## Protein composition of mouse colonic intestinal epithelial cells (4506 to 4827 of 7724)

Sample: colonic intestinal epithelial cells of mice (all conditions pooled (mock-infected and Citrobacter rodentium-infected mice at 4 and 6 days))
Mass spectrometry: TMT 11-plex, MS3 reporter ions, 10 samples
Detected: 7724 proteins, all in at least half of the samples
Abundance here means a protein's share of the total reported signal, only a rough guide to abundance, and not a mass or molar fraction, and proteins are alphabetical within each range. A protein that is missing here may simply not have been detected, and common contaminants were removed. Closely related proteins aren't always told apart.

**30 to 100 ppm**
gene	name
Aaas	Aladin
Aamdc	Mth938 domain-containing protein
Abcd4	Lysosomal cobalamin transporter ABCD4
Abhd10	Palmitoyl-protein thioesterase ABHD10, mitochondrial
Abraxas2	BRISC complex subunit Abraxas 2
Acp5	Tartrate-resistant acid phosphatase type 5
Agfg2	Arf-GAP domain and FG repeat-containing protein 2
Agpat1	1-acyl-sn-glycerol-3-phosphate acyltransferase alpha
Aldh1a7	Aldehyde dehydrogenase, cytosolic 1
Als2	Alsin
Amfr	E3 ubiquitin-protein ligase AMFR
Amy2a5	Pancreatic alpha-amylase 2a5
Ap1s1	AP-1 complex subunit sigma-1A
Arhgef40	Rho guanine nucleotide exchange factor 40
Ascc1	Activating signal cointegrator 1 complex subunit 1
Atg2b	Autophagy-related protein 2 homolog B
Atg4b	Cysteine protease ATG4B
Atp9b	Probable phospholipid-transporting ATPase IIB
Atpaf1	ATP synthase mitochondrial F1 complex assembly factor 1
Atxn3	Ataxin-3
Avil	Advillin
Babam1	BRISC and BRCA1-A complex member 1
Bccip	BRCA2 and CDKN1A-interacting protein
Bcl10	B-cell lymphoma/leukemia 10
Bcr	Breakpoint cluster region protein
Becn1	Beclin-1
Brd7	Bromodomain-containing protein 7
Bud31	Protein BUD31 homolog
C2cd5	C2 domain-containing protein 5
C8b	Complement component C8 beta chain
Casc3	Protein CASC3
Caskin2	Caskin-2
Ccdc137	Coiled-coil domain-containing protein 137
Ccdc43	Coiled-coil domain-containing protein 43
Cd14	Monocyte differentiation antigen CD14
Cd47	Leukocyte surface antigen CD47
Cd81	CD81 antigen
Cftr	Cystic fibrosis transmembrane conductance regulator
Cggbp1	CGG triplet repeat-binding protein 1
Chaf1a	Chromatin assembly factor 1 subunit A
Chd7	Chromodomain-helicase-DNA-binding protein 7
Chmp4c	Charged multivesicular body protein 4c
Chtop	Chromatin target of PRMT1 protein
Clrn3	Clarin-3
Coa6	Cytochrome c oxidase assembly factor 6 homolog
Coa8	Cytochrome c oxidase assembly factor 8
Commd6	COMM domain-containing protein 6
Coq4	Ubiquinone biosynthesis protein COQ4 homolog, mitochondrial
Cryab	Alpha-crystallin B chain
Ctu1	Cytoplasmic tRNA 2-thiolation protein 1
Cwc15	Spliceosome-associated protein CWC15 homolog
Cwc27	Spliceosome-associated protein CWC27 homolog
Cyld	Ubiquitin carboxyl-terminal hydrolase CYLD
D8Ertd738e	Leydig cell tumor 10 kDa protein homolog
Dapk3	Death-associated protein kinase 3
Daxx	Death domain-associated protein 6
Dcaf5	DDB1- and CUL4-associated factor 5
Dda1	DET1- and DDB1-associated protein 1
Denr	Density-regulated protein
Dgkz	Diacylglycerol kinase zeta
Dipk1a	Divergent protein kinase domain 1A
Dtnbp1	Dysbindin
Eml3	Echinoderm microtubule-associated protein-like 3
Epg5	Ectopic P granules protein 5 homolog
Eri3	ERI1 exoribonuclease 3
Evi5	Ecotropic viral integration site 5 protein
Exosc6	Exosome complex component MTR3
F8a1	40-kDa huntingtin-associated protein
Fam50a	Protein FAM50A
Fcgrt	IgG receptor FcRn large subunit p51
Fn3krp	Ketosamine-3-kinase
Fnbp1	Formin-binding protein 1
Fnta	Protein farnesyltransferase/geranylgeranyltransferase type-1 subunit alpha
Gca	Grancalcin
Gmeb1	Glucocorticoid modulatory element-binding protein 1
Gmpr2	GMP reductase 2
Gorasp1	Golgi reassembly-stacking protein 1
Gpalpp1	GPALPP motifs-containing protein 1
Gpat3	Glycerol-3-phosphate acyltransferase 3
Gpatch1	G patch domain-containing protein 1
Gpatch4	G patch domain-containing protein 4
Grb7	Growth factor receptor-bound protein 7
Gsta3	Glutathione S-transferase A3
Gstm3	Glutathione S-transferase Mu 3
Gtf2a1	Transcription initiation factor IIA subunit 1
Gtf2h2	General transcription factor IIH subunit 2
Gtpbp8	GTP-binding protein 8
Hacd2	Very-long-chain (3R)-3-hydroxyacyl-CoA dehydratase 2
Hacl1	2-hydroxyacyl-CoA lyase 1
Haus3	HAUS augmin-like complex subunit 3
Hcls1	Hematopoietic lineage cell-specific protein
Hdac6	Protein deacetylase HDAC6
Hsdl1	Inactive hydroxysteroid dehydrogenase-like protein 1
Htra2	Serine protease HTRA2, mitochondrial
Igbp1	Immunoglobulin-binding protein 1
Impa2	Inositol monophosphatase 2
Ino80	Chromatin-remodeling ATPase INO80
Ints6l	Integrator complex subunit 6-like
Ipmk	Inositol polyphosphate multikinase
Ipo11	Importin-11
Itfg1	T-cell immunomodulatory protein
Itgb5	Integrin beta-5
Itih1	Inter-alpha-trypsin inhibitor heavy chain H1
Itpr1	Inositol 1,4,5-trisphosphate-gated calcium channel ITPR1
Jchain	Immunoglobulin J chain
Jund	Transcription factor JunD
Kat8	Histone acetyltransferase KAT8
Kdm5a	Lysine-specific demethylase 5A
Kif3a	Kinesin-like protein KIF3A
Klf3	Krueppel-like factor 3
Klhl9	Kelch-like protein 9
Kmt2b	Histone-lysine N-methyltransferase 2B
Lgalsl	Galectin-related protein
Lipa	Lysosomal acid lipase/cholesteryl ester hydrolase
Lpcat1	Lysophosphatidylcholine acyltransferase 1
Lrrc42	Leucine-rich repeat-containing protein 42
Mansc1	MANSC domain-containing protein 1
Map1s	Microtubule-associated protein 1S
Map3k7	Mitogen-activated protein kinase kinase kinase 7
Marf1	Meiosis regulator and mRNA stability factor 1
Mau2	MAU2 chromatid cohesion factor homolog
Mbd3	Methyl-CpG-binding domain protein 3
Mctp2	Multiple C2 and transmembrane domain-containing protein 2
Med28	Mediator of RNA polymerase II transcription subunit 28
Mettl15	12S rRNA N(4)-cytidine methyltransferase METTL15
Mettl3	N(6)-adenosine-methyltransferase catalytic subunit METTL3
Mfsd10	Major facilitator superfamily domain-containing protein 10
Mfsd6	Major facilitator superfamily domain-containing protein 6
Mkrn1	E3 ubiquitin-protein ligase makorin-1
Mlph	Melanophilin
Mmtag2	Multiple myeloma tumor-associated protein 2 homolog
Mon1a	Vacuolar fusion protein MON1 homolog A
Mphosph8	M-phase phosphoprotein 8
Mrpl43	Large ribosomal subunit protein mL43
Mrpl54	Large ribosomal subunit protein mL54
Mrps2	Small ribosomal subunit protein uS2m
Mtatp8	ATP synthase F(0) complex subunit 8
Mtfp1	Mitochondrial fission process protein 1
Mtres1	Mitochondrial transcription rescue factor 1
Myg1	MYG1 exonuclease
Nadk	NAD kinase
Nccrp1	F-box only protein 50
Ncoa1	Nuclear receptor coactivator 1
Ndc80	Kinetochore protein NDC80 homolog
Nedd9	Enhancer of filamentation 1
Nek6	Serine/threonine-protein kinase Nek6
Nfu1	NFU1 iron-sulfur cluster scaffold homolog, mitochondrial
Nfyc	Nuclear transcription factor Y subunit gamma
Nkap	NF-kappa-B-activating protein
Nob1	RNA-binding protein NOB1
Nosip	Nitric oxide synthase-interacting protein
Noxo1	NADPH oxidase organizer 1
Nsrp1	Nuclear speckle splicing regulatory protein 1
Nsun5	28S rRNA (cytosine-C(5))-methyltransferase
Nt5c1a	Cytosolic 5'-nucleotidase 1A
Nt5c3b	7-methylguanosine phosphate-specific 5'-nucleotidase
Nudt16l1	Tudor-interacting repair regulator protein
Nudt4	Diphosphoinositol polyphosphate phosphohydrolase 2
Nudt5	ADP-sugar pyrophosphatase
Nutf2	Nuclear transport factor 2
Nxpe2	NXPE family member 2
Ocrl	Inositol polyphosphate 5-phosphatase OCRL
Ogn	Mimecan
Orc3	Origin recognition complex subunit 3
Osbpl5	Oxysterol-binding protein-related protein 5
Osbpl9	Oxysterol-binding protein-related protein 9
Osgep	tRNA N6-adenosine threonylcarbamoyltransferase
Pag1	Phosphoprotein associated with glycosphingolipid-enriched microdomains 1
Parl	Presenilin-associated rhomboid-like protein, mitochondrial
Parm1	Prostate androgen-regulated mucin-like protein 1 homolog
Pcmtd1	Protein-L-isoaspartate O-methyltransferase domain-containing protein 1
Pcyox1l	Prenylcysteine oxidase 1-like
Pdcd2l	Programmed cell death protein 2-like
Pde4d	3',5'-cyclic-AMP phosphodiesterase 4D
Pdlim7	PDZ and LIM domain protein 7
Pef1	Peflin
Phf8	Histone lysine demethylase PHF8
Phkg2	Phosphorylase b kinase gamma catalytic chain, liver/testis isoform
Pick1	PRKCA-binding protein
Piezo1	Piezo-type mechanosensitive ion channel component 1
Pigb	GPI alpha-1,2-mannosyltransferase 3
Pigu	GPI-anchor transamidase component PIGU
Pikfyve	1-phosphatidylinositol 3-phosphate 5-kinase
Pin1	Peptidyl-prolyl cis-trans isomerase NIMA-interacting 1
Plek2	Pleckstrin-2
Plekhf2	Pleckstrin homology domain-containing family F member 2
Plekhm1	Pleckstrin homology domain-containing family M member 1
Plxna1	Plexin-A1
Pmvk	Phosphomevalonate kinase
Polr2h	DNA-directed RNA polymerases I, II, and III subunit RPABC3
Pom121	Nuclear envelope pore membrane protein POM 121
Pphln1	Periphilin-1
Ppp1cb	Serine/threonine-protein phosphatase PP1-beta catalytic subunit
Pptc7	Protein phosphatase PTC7 homolog
Pram1	PML-RARA-regulated adapter molecule 1
Prkd2	Serine/threonine-protein kinase D2
Prpf39	Pre-mRNA-processing factor 39
Prss30	Serine protease 30
Psmb6	Proteasome subunit beta type-6
Psmb9	Proteasome subunit beta type-9
Ptprh	Receptor-type tyrosine-protein phosphatase H
Pts	6-pyruvoyl tetrahydrobiopterin synthase
Pus1	Pseudouridylate synthase 1 homolog
Pym1	Partner of Y14 and mago
Q6PIU9	Uncharacterized protein FLJ45252 homolog
Qtrt2	Queuine tRNA-ribosyltransferase accessory subunit 2
Rab15	Ras-related protein Rab-15
Rabep1	Rab GTPase-binding effector protein 1
Ranbp10	Ran-binding protein 10
Rap1gap	Rap1 GTPase-activating protein 1
Rasa3	Ras GTPase-activating protein 3
Rbbp9	Serine hydrolase RBBP9
Rbm3	RNA-binding protein 3
Rbm45	RNA-binding protein 45
Rbm7	RNA-binding protein 7
Rbms1	RNA-binding motif, single-stranded-interacting protein 1
Reep5	Receptor expression-enhancing protein 5
Reg3b	Regenerating islet-derived protein 3-beta
Rela	Transcription factor p65
Retsat	All-trans-retinol 13,14-reductase
Rhbdl2	Rhomboid-related protein 2
Rnaseh2c	Ribonuclease H2 subunit C
Rnf114	E3 ubiquitin-protein ligase RNF114
Rpe	Ribulose-phosphate 3-epimerase
Rps19bp1	Active regulator of SIRT1
Rps28	Small ribosomal subunit protein eS28
Rpusd2	Pseudouridylate synthase RPUSD2
Rraga	Ras-related GTP-binding protein A
Rsbn1	Lysine-specific demethylase 9
Rundc1	RUN domain-containing protein 1
Sap130	Histone deacetylase complex subunit SAP130
Scamp2	Secretory carrier-associated membrane protein 2
Sco2	Protein SCO2 homolog, mitochondrial
Scrn2	Secernin-2
Senp6	Sentrin-specific protease 6
Senp7	Sentrin-specific protease 7
Sephs1	Selenide, water dikinase 1
Serpina1a	Alpha-1-antitrypsin 1-1
Sestd1	SEC14 domain and spectrin repeat-containing protein 1
Sh3pxd2b	SH3 and PX domain-containing protein 2B
Siae	Sialate O-acetylesterase
Sik3	Serine/threonine-protein kinase SIK3
Sirt5	NAD-dependent protein deacylase sirtuin-5, mitochondrial
Slc12a8	Solute carrier family 12 member 8
Slc22a23	Solute carrier family 22 member 23
Slc25a16	Solute carrier family 25 member 16
Slc30a1	Proton-coupled zinc antiporter SLC30A1
Slc35a3	UDP-N-acetylglucosamine transporter
Slc35f5	Solute carrier family 35 member F5
Slco2a1	Solute carrier organic anion transporter family member 2A1
Slx9	Ribosome biogenesis protein SLX9 homolog
Smarcd1	SWI/SNF-related matrix-associated actin-dependent regulator of chromatin subfamily D member 1
Smim14	Small integral membrane protein 14
Spart	Spartin
Spata13	Spermatogenesis-associated protein 13
Srebf2	Sterol regulatory element-binding protein 2
Srgap2	SLIT-ROBO Rho GTPase-activating protein 2
Srp9	Signal recognition particle 9 kDa protein
Ss18	Protein SSXT
Ssu72	RNA polymerase II subunit A C-terminal domain phosphatase SSU72
Stau2	Double-stranded RNA-binding protein Staufen homolog 2
Steep1	STING ER exit protein
Stk17b	Serine/threonine-protein kinase 17B
Stk24	Serine/threonine-protein kinase 24
Stn1	CST complex subunit STN1
Stx16	Syntaxin-16
Styk1	Tyrosine-protein kinase STYK1
Suds3	Sin3 histone deacetylase corepressor complex component SDS3
Syf2	Pre-mRNA-splicing factor SYF2
Syne3	Nesprin-3
Tab1	TGF-beta-activated kinase 1 and MAP3K7-binding protein 1
Tarbp2	RISC-loading complex subunit TARBP2
Tasor2	Protein TASOR 2
Tatdn1	Deoxyribonuclease TATDN1
Tbc1d17	TBC1 domain family member 17
Tbcc	Tubulin-specific chaperone C
Tcea3	Transcription elongation factor A protein 3
Tcf20	Transcription factor 20
Tcf7l2	Transcription factor 7-like 2
Terf2ip	Telomeric repeat-binding factor 2-interacting protein 1
Timm17a	Mitochondrial import inner membrane translocase subunit Tim17-A
Timm23	Mitochondrial import inner membrane translocase subunit Tim23
Timm29	Mitochondrial import inner membrane translocase subunit Tim29
Tk1	Thymidine kinase, cytosolic
Tm7sf2	Delta(14)-sterol reductase TM7SF2
Tmc4	Voltage-gated chloride channel TMC4
Tmem115	Transmembrane protein 115
Tmem9b	Transmembrane protein 9B
Tnip1	TNFAIP3-interacting protein 1
Tnk1	Non-receptor tyrosine-protein kinase TNK1
Tnpo2	Transportin-2
Toe1	Target of EGR1 protein 1
Tomm22	Mitochondrial import receptor subunit TOM22 homolog
Traf6	TNF receptor-associated factor 6
Trappc6b	Trafficking protein particle complex subunit 6B
Trmt1	tRNA (guanine(26)-N(2))-dimethyltransferase
Ttc19	Tetratricopeptide repeat protein 19, mitochondrial
Ttc33	Tetratricopeptide repeat protein 33
Ttf2	Transcription termination factor 2
Tubb6	Tubulin beta-6 chain
Ube2g1	Ubiquitin-conjugating enzyme E2 G1
Ube2j1	Ubiquitin-conjugating enzyme E2 J1
Ube2q1	Ubiquitin-conjugating enzyme E2 Q1
Ube3b	Ubiquitin-protein ligase E3B
Ubqln4	Ubiquilin-4
Ubr3	E3 ubiquitin-protein ligase UBR3
Unc93b1	Protein unc-93 homolog B1
Uri1	Unconventional prefoldin RPB5 interactor
Usp38	Ubiquitin carboxyl-terminal hydrolase 38
Vav1	Proto-oncogene vav
Vma22	Vacuolar ATPase assembly protein VMA22
Wdr4	tRNA (guanine-N(7)-)-methyltransferase non-catalytic subunit WDR4
Wdr55	WD repeat-containing protein 55
Wdtc1	WD and tetratricopeptide repeats protein 1
Xpc	DNA repair protein complementing XP-C cells homolog
Xxylt1	Xyloside xylosyltransferase 1
Zdhhc17	Palmitoyltransferase ZDHHC17
Zfpl1	Zinc finger protein-like 1
Zfyve26	Zinc finger FYVE domain-containing protein 26
Zgpat	Zinc finger CCCH-type with G patch domain-containing protein
Zmym4	Zinc finger MYM-type protein 4
Znf592	Zinc finger protein 592